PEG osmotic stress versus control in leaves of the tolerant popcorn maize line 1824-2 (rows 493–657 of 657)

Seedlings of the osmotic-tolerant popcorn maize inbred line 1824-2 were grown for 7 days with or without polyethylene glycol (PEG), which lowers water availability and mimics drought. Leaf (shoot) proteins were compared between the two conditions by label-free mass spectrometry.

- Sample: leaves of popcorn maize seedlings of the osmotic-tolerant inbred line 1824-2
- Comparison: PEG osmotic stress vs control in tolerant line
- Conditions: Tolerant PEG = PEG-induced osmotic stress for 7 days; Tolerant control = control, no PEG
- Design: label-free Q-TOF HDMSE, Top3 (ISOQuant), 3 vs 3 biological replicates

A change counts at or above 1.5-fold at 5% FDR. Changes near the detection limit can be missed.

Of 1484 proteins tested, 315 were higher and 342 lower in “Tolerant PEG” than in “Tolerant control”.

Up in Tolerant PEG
{"gene or accession": "A0A804R5C9", "accession": "A0A804R5C9", "protein name": "Bacterial surface antigen (D15) domain-containing protein", "fold change": "1.8×", "consistent replicates": "3/3"}
{"gene or accession": "LOC100283613", "accession": "B4FQL2", "protein name": "SEC13-related protein", "fold change": "1.8×", "consistent replicates": "3/3"}
{"gene or accession": "ZEAMMB73_Zm00001d031657", "accession": "A0A1D6KKC7", "protein name": "Purple acid phosphatase", "fold change": "1.8×", "consistent replicates": "3/3"}
{"gene or accession": "LOC103639279", "accession": "B6TM55", "protein name": "L-ascorbate peroxidase", "fold change": "1.8×", "consistent replicates": "3/3"}
{"gene or accession": "LOC542747", "accession": "A0A096RFR6", "protein name": "Eukaryotic translation initiation factor 3 subunit A", "fold change": "1.8×", "consistent replicates": "3/3"}
{"gene or accession": "LOC100193696", "accession": "B4FFZ3", "protein name": "60S ribosomal protein L11", "fold change": "1.8×", "consistent replicates": "3/3"}
{"gene or accession": "LOC100193916", "accession": "B4FGR6", "protein name": "Eukaryotic translation initiation factor 2 subunit beta", "fold change": "1.8×", "consistent replicates": "3/3"}
{"gene or accession": "IPP", "accession": "A0A1D6E513", "protein name": "inorganic diphosphatase", "fold change": "1.8×", "consistent replicates": "3/3"}
{"gene or accession": "LOC100274592", "accession": "A0A804QTB0", "protein name": "isocitrate dehydrogenase (NADP(+))", "fold change": "1.8×", "consistent replicates": "3/3"}
{"gene or accession": "ACHE", "accession": "B4FZ87", "protein name": "GDSL esterase/lipase ACHE", "fold change": "1.8×", "consistent replicates": "3/3"}
{"gene or accession": "LOC542115", "accession": "C0PK05", "protein name": "Lactoylglutathione lyase", "fold change": "1.8×", "consistent replicates": "3/3"}
{"gene or accession": "LOC100382554", "accession": "B6UC65", "protein name": "Benzoxazinone synthesis4", "fold change": "1.8×", "consistent replicates": "3/3"}
{"gene or accession": "CAT3", "accession": "P18123", "protein name": "Catalase isozyme 3", "fold change": "1.8×", "consistent replicates": "3/3"}
{"gene or accession": "ZEAMMB73_Zm00001d025413", "accession": "B4FSW0", "protein name": "40S ribosomal protein S10-1", "fold change": "1.8×", "consistent replicates": "3/3"}
{"gene or accession": "LOC100282351", "accession": "B6T6G1", "protein name": "60S ribosomal protein L12", "fold change": "1.8×", "consistent replicates": "3/3"}
{"gene or accession": "LOC100281008", "accession": "A0A804P646", "protein name": "Uncharacterized protein", "fold change": "1.7×", "consistent replicates": "3/3"}
{"gene or accession": "LOC100191408", "accession": "B4F8Q2", "protein name": "Heat shock 70 kDa protein_ mitochondrial", "fold change": "1.7×", "consistent replicates": "3/3"}
{"gene or accession": "LOC100272475", "accession": "A0A1D6DXB0", "protein name": "Eukaryotic translation initiation factor 3 subunit C", "fold change": "1.7×", "consistent replicates": "3/3"}
{"gene or accession": "LOC100037751", "accession": "A0A1D6L2V9", "protein name": "Alpha tubulin1", "fold change": "1.7×", "consistent replicates": "3/3"}
{"gene or accession": "LOC100194026", "accession": "B4FH57", "protein name": "Elongation factor Tu", "fold change": "1.7×", "consistent replicates": "3/3"}
{"gene or accession": "LOC100283901", "accession": "B4FRS1", "protein name": "Ras-related protein RABH1b", "fold change": "1.7×", "consistent replicates": "3/3"}
{"gene or accession": "ZEAMMB73_Zm00001d007215", "accession": "A0A1D6F4V9", "protein name": "26S proteasome regulatory subunit 4 homolog A", "fold change": "1.7×", "consistent replicates": "3/3"}
{"gene or accession": "LOC100282690", "accession": "B4FUI0", "protein name": "NAD-dependent epimerase/dehydratase domain-containing protein", "fold change": "1.7×", "consistent replicates": "3/3"}
{"gene or accession": "A0A804PV51", "accession": "A0A804PV51", "protein name": "chitinase", "fold change": "1.7×", "consistent replicates": "3/3"}
{"gene or accession": "ZEAMMB73_Zm00001d013111", "accession": "A0A1D6GG02", "protein name": "DnaJ protein", "fold change": "1.7×", "consistent replicates": "3/3"}
{"gene or accession": "LOC100381531", "accession": "A0A804UDB2", "protein name": "Polyadenylate-binding protein", "fold change": "1.7×", "consistent replicates": "3/3"}
{"gene or accession": "PEP4", "accession": "P51059", "protein name": "Phosphoenolpyruvate carboxylase 2", "fold change": "1.7×", "consistent replicates": "3/3"}
{"gene or accession": "LOC100193804", "accession": "B4FGC8", "protein name": "40S ribosomal protein S12", "fold change": "1.7×", "consistent replicates": "3/3"}
{"gene or accession": "OPR8", "accession": "Q49HD7", "protein name": "12-oxo-phytodienoic acid reductase", "fold change": "1.7×", "consistent replicates": "3/3"}
{"gene or accession": "LOC100283243", "accession": "C0HEH4", "protein name": "O-methyltransferase family protein", "fold change": "1.7×", "consistent replicates": "3/3"}
{"gene or accession": "A0A804PAT4", "accession": "A0A804PAT4", "protein name": "Malate dehydrogenase", "fold change": "1.7×", "consistent replicates": "3/3"}
{"gene or accession": "LOC100280801", "accession": "A0A804LVD2", "protein name": "40S ribosomal protein S25", "fold change": "1.7×", "consistent replicates": "3/3"}
{"gene or accession": "A0A804M883", "accession": "A0A804M883", "protein name": "Pyruvate kinase", "fold change": "1.6×", "consistent replicates": "3/3"}
{"gene or accession": "LOC100282384", "accession": "A0A804MTH7", "protein name": "NADH dehydrogenase [ubiquinone] flavoprotein 1_ mitochondrial", "fold change": "1.6×", "consistent replicates": "3/3"}
{"gene or accession": "mbd105", "accession": "B6TRL2", "protein name": "Brain acid soluble protein 1", "fold change": "1.6×", "consistent replicates": "3/3"}
{"gene or accession": "NFR", "accession": "Q9ZPN0", "protein name": "NADH-cytochrome b5 reductase", "fold change": "1.6×", "consistent replicates": "3/3"}
{"gene or accession": "LOC100384492", "accession": "A0A804RE32", "protein name": "Tr-type G domain-containing protein", "fold change": "1.6×", "consistent replicates": "3/3"}
{"gene or accession": "A0A804NR99", "accession": "A0A804NR99", "protein name": "Thioredoxin domain-containing protein", "fold change": "1.6×", "consistent replicates": "3/3"}
{"gene or accession": "LOC100280585", "accession": "B6SJ21", "protein name": "Guanine nucleotide-binding protein beta subunit-like protein", "fold change": "1.6×", "consistent replicates": "3/3"}
{"gene or accession": "LOC542400", "accession": "C0HIJ2", "protein name": "Glutamine synthetase", "fold change": "1.6×", "consistent replicates": "3/3"}
{"gene or accession": "LOC100272648", "accession": "A0A804QVR5", "protein name": "Elongation factor 2", "fold change": "1.6×", "consistent replicates": "3/3"}
{"gene or accession": "LOC100194044", "accession": "A0A804R0P7", "protein name": "Small ribosomal subunit protein uS10 domain-containing protein", "fold change": "1.6×", "consistent replicates": "3/3"}
{"gene or accession": "LOC542479", "accession": "A0A804PH25", "protein name": "phosphoenolpyruvate carboxylase", "fold change": "1.6×", "consistent replicates": "3/3"}
{"gene or accession": "A0A804LD11", "accession": "A0A804LD11", "protein name": "Ubiquitin-like domain-containing protein", "fold change": "1.6×", "consistent replicates": "3/3"}
{"gene or accession": "LOC100285246", "accession": "B4G286", "protein name": "40S ribosomal protein S18", "fold change": "1.6×", "consistent replicates": "3/3"}
{"gene or accession": "LOC100501536", "accession": "C4J410", "protein name": "Heat shock 70 kDa protein", "fold change": "1.6×", "consistent replicates": "3/3"}
{"gene or accession": "ZEAMMB73_Zm00001d006725", "accession": "B4FQK5", "protein name": "Eukaryotic peptide chain release factor subunit 1-1", "fold change": "1.6×", "consistent replicates": "3/3"}
{"gene or accession": "ZEAMMB73_Zm00001d016248", "accession": "A0A1D6H6F1", "protein name": "Citrate synthase", "fold change": "1.6×", "consistent replicates": "3/3"}
{"gene or accession": "LOC100272368", "accession": "A0A804QAJ3", "protein name": "Heat shock protein 90-2", "fold change": "1.6×", "consistent replicates": "3/3"}
{"gene or accession": "LOC542323", "accession": "B4FI88", "protein name": "60S acidic ribosomal protein P2-5", "fold change": "1.6×", "consistent replicates": "3/3"}
{"gene or accession": "LOC103641586", "accession": "A0A1D6KIE7", "protein name": "60S ribosomal protein L12-3", "fold change": "1.6×", "consistent replicates": "3/3"}
{"gene or accession": "LOC100282190", "accession": "B4FQM2", "protein name": "Pyrophosphate--fructose 6-phosphate 1-phosphotransferase subunit beta", "fold change": "1.6×", "consistent replicates": "3/3"}
{"gene or accession": "A0A804PTG0", "accession": "A0A804PTG0", "protein name": "Dirigent protein", "fold change": "1.6×", "consistent replicates": "3/3"}
{"gene or accession": "LOC103626016", "accession": "A0A804P9D1", "protein name": "threonine--tRNA ligase", "fold change": "1.6×", "consistent replicates": "3/3"}
{"gene or accession": "LOC100191453", "accession": "B4F8V5", "protein name": "NADH dehydrogenase [ubiquinone] iron-sulfur protein 1 mitochondrial", "fold change": "1.6×", "consistent replicates": "3/3"}
{"gene or accession": "LOC103625778", "accession": "A0A1D6GET3", "protein name": "DNA topoisomerase (ATP-hydrolyzing)", "fold change": "1.6×", "consistent replicates": "3/3"}
{"gene or accession": "A0A804QCA6", "accession": "A0A804QCA6", "protein name": "60S ribosomal protein L14", "fold change": "1.6×", "consistent replicates": "3/3"}
{"gene or accession": "LOC103635636", "accession": "B6SGF1", "protein name": "40S ribosomal protein S12", "fold change": "1.6×", "consistent replicates": "3/3"}
{"gene or accession": "LOC100282053", "accession": "K7V5R6", "protein name": "S-formylglutathione hydrolase", "fold change": "1.6×", "consistent replicates": "3/3"}
{"gene or accession": "UBF9", "accession": "P27923", "protein name": "Ubiquitin-ribosomal protein eS31 fusion protein", "fold change": "1.6×", "consistent replicates": "3/3"}
{"gene or accession": "LOC100217069", "accession": "B4FL79", "protein name": "Nascent polypeptide-associated complex subunit alpha-like protein 3", "fold change": "1.6×", "consistent replicates": "3/3"}
{"gene or accession": "ZEAMMB73_Zm00001d037576", "accession": "A0A1D6LZ61", "protein name": "H(+)-exporting diphosphatase", "fold change": "1.6×", "consistent replicates": "3/3"}
{"gene or accession": "LOC100037748", "accession": "A0A804PZ34", "protein name": "Tr-type G domain-containing protein", "fold change": "1.5×", "consistent replicates": "3/3"}
{"gene or accession": "LOC542328", "accession": "A0A1D6H2R4", "protein name": "H(+)-exporting diphosphatase", "fold change": "1.5×", "consistent replicates": "3/3"}
{"gene or accession": "BX7", "accession": "B1P123", "protein name": "TRIBOA-glucoside O-methyltransferase BX7", "fold change": "1.5×", "consistent replicates": "3/3"}
{"gene or accession": "LOC100272927", "accession": "B4FRR1", "protein name": "inorganic diphosphatase", "fold change": "1.5×", "consistent replicates": "3/3"}
{"gene or accession": "LOC542636", "accession": "A0A804QPX5", "protein name": "Nucleoplasmin-like domain-containing protein", "fold change": "1.5×", "consistent replicates": "3/3"}
{"gene or accession": "LOC100284092", "accession": "A0A804M300", "protein name": "Actin-7", "fold change": "1.5×", "consistent replicates": "3/3"}
{"gene or accession": "LOC542113", "accession": "A0A804R3B8", "protein name": "Nucleosome assembly protein 1", "fold change": "1.5×", "consistent replicates": "3/3"}
{"gene or accession": "ZEAMMB73_Zm00001d052651", "accession": "B4G1Z2", "protein name": "Xyloglucan endotransglucosylase/hydrolase", "fold change": "1.5×", "consistent replicates": "3/3"}
{"gene or accession": "LOC100277106", "accession": "A0A1D6L8I1", "protein name": "DUF642 domain-containing protein", "fold change": "1.5×", "consistent replicates": "3/3"}
{"gene or accession": "LOC101027138", "accession": "A0A804MWY6", "protein name": "Tetratricopeptide repeat (TPR)-like superfamily protein", "fold change": "1.5×", "consistent replicates": "3/3"}
{"gene or accession": "LOC100383209", "accession": "A0A804MQI0", "protein name": "valine--tRNA ligase", "fold change": "1.5×", "consistent replicates": "3/3"}

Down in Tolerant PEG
{"gene": "LOC100279996", "accession": "A0A1D6JFG0", "name": "Beta-D-xylosidase 4", "fold change": "2×", "consistent replicates": "3/3"}
{"gene": "LOX10", "accession": "Q06XS3", "name": "Lipoxygenase", "fold change": "2×", "consistent replicates": "3/3"}
{"gene": "LOC100280285", "accession": "B8A2X5", "name": "Pectinesterase", "fold change": "2×", "consistent replicates": "3/3"}
{"gene": "LOC100279923", "accession": "A0A1D6DVQ6", "name": "NADPH--cytochrome P450 reductase", "fold change": "2×", "consistent replicates": "3/3"}
{"gene": "LOC100382145", "accession": "A0A804MD73", "name": "Armadillo-like repeats domain-containing protein", "fold change": "2×", "consistent replicates": "3/3"}
{"gene": "psbD", "accession": "P48184", "name": "Photosystem II D2 protein", "fold change": "2×", "consistent replicates": "3/3"}
{"gene": "LOC100280467", "accession": "B6SGM5", "name": "Putative voltage-gated potassium channel subunit beta", "fold change": "2×", "consistent replicates": "3/3"}
{"gene": "LOC100276755", "accession": "C0HHH9", "name": "Stress-response A/B barrel domain-containing protein UP3", "fold change": "1.9×", "consistent replicates": "3/3"}
{"gene": "LOC100191390", "accession": "A0A1D6L4E5", "name": "beta-glucosidase", "fold change": "1.9×", "consistent replicates": "3/3"}
{"gene": "LOC100274533", "accession": "B4G1Q5", "name": "50S ribosomal protein L10 chloroplastic", "fold change": "1.9×", "consistent replicates": "3/3"}
{"gene": "LOC100286036", "accession": "A0A804NE51", "name": "Malic enzyme", "fold change": "1.9×", "consistent replicates": "3/3"}
{"gene": "LOC100382103", "accession": "A0A1D6GD67", "name": "26S proteasome non-ATPase regulatory subunit 12 homolog B", "fold change": "1.9×", "consistent replicates": "3/3"}
{"gene": "LOC100283007", "accession": "B6TDR5", "name": "geranylgeranyl diphosphate reductase", "fold change": "1.9×", "consistent replicates": "3/3"}
{"gene": "LOC100272829", "accession": "B4FR08", "name": "Cysteine synthase", "fold change": "1.9×", "consistent replicates": "3/3"}
{"gene": "LOC100273645", "accession": "B4FWR7", "name": "60S ribosomal protein L13", "fold change": "1.9×", "consistent replicates": "3/3"}
{"gene": "LOC100279373", "accession": "B4FUZ2", "name": "Dihydrolipoamide acetyltransferase component of pyruvate dehydrogenase complex", "fold change": "1.9×", "consistent replicates": "3/3"}
{"gene": "LOC100382120", "accession": "C0P4M0", "name": "monodehydroascorbate reductase (NADH)", "fold change": "1.9×", "consistent replicates": "3/3"}
{"gene": "LOC100192890", "accession": "B4FD03", "name": "transaldolase", "fold change": "1.9×", "consistent replicates": "3/3"}
{"gene": "A0A804NRX6", "accession": "A0A804NRX6", "name": "thioredoxin-dependent peroxiredoxin", "fold change": "1.9×", "consistent replicates": "3/3"}
{"gene": "LOC103631990", "accession": "A0A1D6HT76", "name": "Protein containing PDZ domain a K-box domain and a TPR region", "fold change": "1.9×", "consistent replicates": "2/2"}
{"gene": "LOC100191848", "accession": "B4FAE1", "name": "Ras-related protein RABD2c", "fold change": "1.9×", "consistent replicates": "3/3"}
{"gene": "LOC100285832", "accession": "B4FTW8", "name": "26S proteasome non-ATPase regulatory subunit 13 homolog A", "fold change": "1.9×", "consistent replicates": "3/3"}
{"gene": "ZEAMMB73_Zm00001d041119", "accession": "A0A1D6MUE8", "name": "Heat shock 70 kDa protein 6 chloroplastic", "fold change": "1.9×", "consistent replicates": "3/3"}
{"gene": "Zm00014a_044478", "accession": "A0A3L6FNH2", "name": "ATP citrate synthase", "fold change": "1.8×", "consistent replicates": "3/3"}
{"gene": "LOC103627850", "accession": "A0A804U9F1", "name": "Clu domain-containing protein", "fold change": "1.8×", "consistent replicates": "3/3"}
{"gene": "LOC100191418", "accession": "A0A1D6HKN1", "name": "Putative beta-D-xylosidase 7", "fold change": "1.8×", "consistent replicates": "3/3"}
{"gene": "LOC100382805", "accession": "A0A804MNZ4", "name": "Glucose-6-phosphate isomerase", "fold change": "1.8×", "consistent replicates": "3/3"}
{"gene": "LOC100192989", "accession": "B4FB55", "name": "Ras-related protein ARA-3", "fold change": "1.8×", "consistent replicates": "3/3"}
{"gene": "LOC100284247", "accession": "B4FSZ7", "name": "Putative mitochondrial-processing peptidase subunit alpha-2 chloroplastic/mitochondrial", "fold change": "1.8×", "consistent replicates": "3/3"}
{"gene": "RAB2A", "accession": "P49103", "name": "Ras-related protein Rab-2-A", "fold change": "1.8×", "consistent replicates": "3/3"}
{"gene": "LOC103636097", "accession": "A0A804QTL2", "name": "Uncharacterized protein", "fold change": "1.8×", "consistent replicates": "3/3"}
{"gene": "GDH1", "accession": "Q43260", "name": "Glutamate dehydrogenase", "fold change": "1.8×", "consistent replicates": "3/3"}
{"gene": "GATB", "accession": "A0A804NZC5", "name": "Glutamyl-tRNA(Gln) amidotransferase subunit B_ chloroplastic/mitochondrial", "fold change": "1.8×", "consistent replicates": "3/3"}
{"gene": "LOC100280404", "accession": "A0A1D6L210", "name": "NADH dehydrogenase [ubiquinone] iron-sulfur protein 1 mitochondrial", "fold change": "1.8×", "consistent replicates": "3/3"}
{"gene": "LOC100280473", "accession": "B6SGQ2", "name": "SAM domain family protein", "fold change": "1.8×", "consistent replicates": "3/3"}
{"gene": "LOC100280688", "accession": "B4FWI4", "name": "D-3-phosphoglycerate dehydrogenase", "fold change": "1.8×", "consistent replicates": "3/3"}
{"gene": "LOC100283099", "accession": "A0A804QLJ0", "name": "Mitochondrial glycoprotein family protein", "fold change": "1.8×", "consistent replicates": "3/3"}
{"gene": "LOC542319", "accession": "A0A1D6EDQ6", "name": "acetyl-CoA carboxylase", "fold change": "1.8×", "consistent replicates": "3/3"}
{"gene": "ZEAMMB73_Zm00001d038547", "accession": "B7ZYW4", "name": "glutamate-1-semialdehyde 2_1-aminomutase", "fold change": "1.8×", "consistent replicates": "3/3"}
{"gene": "ZEAMMB73_Zm00001d002880", "accession": "A0A1D6E501", "name": "3-isopropylmalate dehydrogenase", "fold change": "1.8×", "consistent replicates": "3/3"}
{"gene": "Q7SIC9", "accession": "Q7SIC9", "name": "Transketolase, chloroplastic", "fold change": "1.8×", "consistent replicates": "3/3"}
{"gene": "LOC100273789", "accession": "A0A804N7H5", "name": "HP domain-containing protein", "fold change": "1.8×", "consistent replicates": "3/3"}
{"gene": "LOC100283288", "accession": "A0A804QIX8", "name": "3-dehydroquinate synthase", "fold change": "1.7×", "consistent replicates": "3/3"}
{"gene": "A0A804P5R0", "accession": "A0A804P5R0", "name": "Coatomer gamma subunit appendage Ig-like subdomain domain-containing protein", "fold change": "1.7×", "consistent replicates": "3/3"}
{"gene": "LOC100217047", "accession": "A0A1D6HBS0", "name": "Ras-related protein RABB1a", "fold change": "1.7×", "consistent replicates": "3/3"}
{"gene": "LOC100283531", "accession": "B4FSE2", "name": "NADPH-protochlorophyllide oxidoreductase", "fold change": "1.7×", "consistent replicates": "3/3"}
{"gene": "LOC103645944", "accession": "A0A804MAH5", "name": "4-aminobutyrate--pyruvate transaminase", "fold change": "1.7×", "consistent replicates": "3/3"}
{"gene": "LOC100191912", "accession": "B4FAM6", "name": "60S ribosomal protein L13a-1", "fold change": "1.7×", "consistent replicates": "3/3"}
{"gene": "LOC542324", "accession": "A0A804PDV3", "name": "Beta-fructofuranosidase", "fold change": "1.7×", "consistent replicates": "3/3"}
{"gene": "A0A804LUD0", "accession": "A0A804LUD0", "name": "14-3-3 domain-containing protein", "fold change": "1.7×", "consistent replicates": "3/3"}
{"gene": "LOC100279566", "accession": "A0A804PNY3", "name": "Subtilisin-like protease SBT1.4", "fold change": "1.7×", "consistent replicates": "3/3"}
{"gene": "LOC100275557", "accession": "A0A804NN45", "name": "NADH:ubiquinone reductase (non-electrogenic)", "fold change": "1.7×", "consistent replicates": "3/3"}
{"gene": "LOC100191713", "accession": "B4F9W1", "name": "Uncharacterized protein", "fold change": "1.7×", "consistent replicates": "3/3"}
{"gene": "LOC542417", "accession": "B4F946", "name": "Tubulin beta chain", "fold change": "1.7×", "consistent replicates": "3/3"}
{"gene": "ZEAMMB73_Zm00001d003846", "accession": "A0A1D6EBW3", "name": "Mitochondrial import inner membrane translocase subunit Tim17/Tim22/Tim23 family protein", "fold change": "1.7×", "consistent replicates": "3/3"}
{"gene": "LOC100194053", "accession": "B4FH99", "name": "Thylakoid lumenal protein TL20.3 chloroplastic", "fold change": "1.7×", "consistent replicates": "3/3"}
{"gene": "LOC542710", "accession": "A0A804QHK0", "name": "glutamate synthase (ferredoxin)", "fold change": "1.7×", "consistent replicates": "2/2"}
{"gene": "ZEAMMB73_Zm00001d008757", "accession": "K7VAS4", "name": "Eukaryotic translation initiation factor 3 subunit M", "fold change": "1.7×", "consistent replicates": "3/3"}
{"gene": "A0A804Q2W1", "accession": "A0A804Q2W1", "name": "14-3-3 domain-containing protein", "fold change": "1.7×", "consistent replicates": "3/3"}
{"gene": "LOC100274318", "accession": "B4FBF6", "name": "Mitochondrial dicarboxylate/tricarboxylate transporter DTC", "fold change": "1.6×", "consistent replicates": "3/3"}
{"gene": "LOC100273973", "accession": "A0A804LY89", "name": "Protein TIC110 chloroplastic", "fold change": "1.6×", "consistent replicates": "3/3"}
{"gene": "LOC100284040", "accession": "B6TPG0", "name": "Elongation factor Tu", "fold change": "1.6×", "consistent replicates": "3/3"}
{"gene": "ZEAMMB73_Zm00001d006036", "accession": "C4JBB8", "name": "Heat shock 70 kDa protein 9 mitochondrial", "fold change": "1.6×", "consistent replicates": "3/3"}
{"gene": "LOC542395", "accession": "A0A804P7M1", "name": "Tubulin alpha chain", "fold change": "1.6×", "consistent replicates": "3/3"}
{"gene": "ZEAMMB73_Zm00001d042282", "accession": "C0PC61", "name": "Aldolase-type TIM barrel family protein", "fold change": "1.6×", "consistent replicates": "3/3"}
{"gene": "LOC103631988", "accession": "A0A1D6HT50", "name": "polyribonucleotide nucleotidyltransferase", "fold change": "1.6×", "consistent replicates": "3/3"}
{"gene": "LOC100170238", "accession": "A0A804UCT7", "name": "tryptophan synthase", "fold change": "1.6×", "consistent replicates": "3/3"}
{"gene": "LOC100283693", "accession": "B6SLE7", "name": "Legumin-like protein", "fold change": "1.6×", "consistent replicates": "3/3"}
{"gene": "pcr1", "accession": "A0A804M862", "name": "NADPH-protochlorophyllide oxidoreductase", "fold change": "1.6×", "consistent replicates": "3/3"}
{"gene": "LOC103640683", "accession": "K7TWH1", "name": "peptidylprolyl isomerase", "fold change": "1.6×", "consistent replicates": "3/3"}
{"gene": "LOC100382424", "accession": "C0P7J5", "name": "Acyl-coenzyme A oxidase", "fold change": "1.6×", "consistent replicates": "3/3"}
{"gene": "ZEAMMB73_Zm00001d033591", "accession": "A0A096R6Z8", "name": "Heat shock 70 kDa protein 6 chloroplastic", "fold change": "1.6×", "consistent replicates": "3/3"}
{"gene": "LOC100273126", "accession": "A0A804UKW3", "name": "Diaminopimelate decarboxylase_ chloroplastic", "fold change": "1.6×", "consistent replicates": "3/3"}
{"gene": "LOC100283878", "accession": "B4FRH8", "name": "Actin-7", "fold change": "1.6×", "consistent replicates": "3/3"}
{"gene": "H4C7", "accession": "P62787", "name": "Histone H4", "fold change": "1.6×", "consistent replicates": "3/3"}
{"gene": "ZEAMMB73_Zm00001d008377", "accession": "K7UXK5", "name": "Putative alcohol dehydrogenase superfamily protein", "fold change": "1.6×", "consistent replicates": "3/3"}
{"gene": "LOC103636001", "accession": "A0A804QQU6", "name": "RNA helicase", "fold change": "1.6×", "consistent replicates": "3/3"}
{"gene": "A0A804NE52", "accession": "A0A804NE52", "name": "beta-galactosidase", "fold change": "1.6×", "consistent replicates": "3/3"}
{"gene": "LOC100192850", "accession": "A0A804QWE2", "name": "Uroporphyrinogen decarboxylase (URO-D) domain-containing protein", "fold change": "1.6×", "consistent replicates": "3/3"}
{"gene": "LOC100191178", "accession": "A0A804REW8", "name": "GDSL esterase/lipase", "fold change": "1.6×", "consistent replicates": "3/3"}
{"gene": "LOC100284590", "accession": "A0A804NA49", "name": "Patellin-5", "fold change": "1.5×", "consistent replicates": "3/3"}
{"gene": "lox2", "accession": "A0A804N9H0", "name": "Lipoxygenase", "fold change": "1.5×", "consistent replicates": "3/3"}
{"gene": "LOC100281592", "accession": "A0A1D6I644", "name": "Glucose-6-phosphate isomerase", "fold change": "1.5×", "consistent replicates": "3/3"}
{"gene": "LOC100284721", "accession": "B4G1P9", "name": "3-N-debenzoyl-2-deoxytaxol N-benzoyltransferase", "fold change": "1.5×", "consistent replicates": "3/3"}
{"gene": "LOC100381341", "accession": "B6TDR4", "name": "NADPH-protochlorophyllide oxidoreductase", "fold change": "1.5×", "consistent replicates": "3/3"}
{"gene": "LOC100280242", "accession": "B8A2Q4", "name": "Peptidase M1 family protein", "fold change": "1.5×", "consistent replicates": "3/3"}
{"gene": "LOC100284080", "accession": "A0A804QY51", "name": "Transaldolase", "fold change": "1.5×", "consistent replicates": "3/3"}
{"gene": "LOC100194344", "accession": "A0A804PXM9", "name": "Large ribosomal subunit protein uL15/eL18 domain-containing protein", "fold change": "1.5×", "consistent replicates": "3/3"}
{"gene": "ZEAMMB73_Zm00001d010796", "accession": "K7VX77", "name": "Phosphotransferase", "fold change": "1.5×", "consistent replicates": "3/3"}
{"gene": "ZEAMMB73_Zm00001d014715", "accession": "A0A1D6GVM3", "name": "Delta-aminolevulinic acid dehydratase", "fold change": "1.5×", "consistent replicates": "3/3"}
{"gene": "ZEAMMB73_Zm00001d009638", "accession": "A0A1D6FKV6", "name": "Ketol-acid reductoisomerase", "fold change": "1.5×", "consistent replicates": "3/3"}
{"gene": "LOC100285190", "accession": "A0A804NK24", "name": "phosphoserine phosphatase", "fold change": "1.5×", "consistent replicates": "3/3"}